Danio rerio Stress-induced-phosphoprotein 1 (stip1)

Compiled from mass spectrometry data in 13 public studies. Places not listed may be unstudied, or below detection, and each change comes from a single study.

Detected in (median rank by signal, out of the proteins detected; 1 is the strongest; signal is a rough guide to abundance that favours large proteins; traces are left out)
- sperm	no. 50 of 4700 (1 study)
- PAC2 cells	no. 210 of 6400 (1 study)
- larva	no. 140 of 1300 (1 study)
- embryo	no. 240 of 2700 (2 studies, 45 to 430)
- atrium	no. 380 of 5300 (1 study)
- ventricle	no. 420 of 5000 (1 study)
- testis	no. 230 of 1100 (1 study)
- liver	no. 550 of 5200 (1 study)
- larval trunk	no. 680 of 5700 (1 study)
- eye	no. 480 of 2700 (1 study)
- endothelial cells	no. 530 of 2000 (1 study)
- heart atrium	no. 350 of 830 (1 study)
- medulla oblongata	no. 350 of 580 (1 study)